Oxylipins in the early corpus luteum of dairy cows on day 4 of the estrous cycle

Corpora lutea were taken from dairy cows on day 4 after estrus. These cows had received GnRH at estrus so that ovulation was precisely timed, and they were slaughtered for collection. The tissue was snap frozen and screened with a targeted panel for oxylipins, the oxidised fatty-acid mediators made by cyclooxygenase, lipoxygenase and cytochrome P450 enzymes. At this stage the corpus luteum is a young, rapidly growing and vascularising gland that is beginning to secrete progesterone.

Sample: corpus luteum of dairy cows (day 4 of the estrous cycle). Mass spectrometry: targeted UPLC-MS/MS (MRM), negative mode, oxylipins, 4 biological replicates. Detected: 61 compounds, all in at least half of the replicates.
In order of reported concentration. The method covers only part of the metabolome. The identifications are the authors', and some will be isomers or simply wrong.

1. 12-HETE
2. 13-HODE
3. 14,15-DiHETE
4. 15-HETE
5. 9-HODE
6. 14,15-DiHETrE
7. PGD2
8. 17,18-DiHETE
9. 13-HOTrE
10. 6-keto-PGF1a
11. 12,13-DiHOME
12. 11-HETE
13. 17-HDoHE
14. 9-KODE
15. 5-HETE
16. 12-HEPE
17. 10-Nitrooleic acid
18. PGE2
19. 13-KODE
20. 9,12,13-TriHOME
21. 8-HETE
22. 9,10-Epoxystearic acid
23. 12(13)-Ep-9-KODE
24. 9-HETE
25. 9,10-DiHOME
26. 5-KETE
27. 20-HETE
28. 15-KETE
29. 15,16-DiHODE
30. 15-HEPE
31. PGF2a
32. 12(13)-EpOME
33. 11,12-DiHETrE
34. 9(10)-EpOME
35. 12,13-DiHODE
36. PGE1
37. 14(15)-EpETrE
38. 5-HEPE
39. 8,9-DiHETrE
40. 11(12)-EpETrE
41. 9(10)-EpODE
42. 9-HEPE
43. 8(9)-EpETrE
44. 15(16)-EpODE
45. 8,15-DiHETE
46. 19,20-DiHDPA
47. 6-trans-LTB4
48. DHA
49. Arachidonic acid
50. EPA
51. 9,10-DiHODE
52. 4-HDoHE
53. LXA4
54. 17(18)-EpETE
55. 19(20)-EpDPE
56. 9-HOTrE
57. 12(13)-EpODE
58. 5,6-DiHETrE
59. 11(12)-EpETE
60. 15-deoxy-PGJ2
61. 5,15-DiHETE

Lipoxygenase-type products lead the list, with 12-HETE and 15-HETE from arachidonic acid and 13-HODE and 9-HODE from linoleic acid. Cyclooxygenase products such as PGD2, 6-keto-PGF1a (the stable breakdown product of prostacyclin) and PGE2 sit lower. The corpus luteum is heavily vascularised, so some of these mediators may come from blood cells and platelets in the tissue.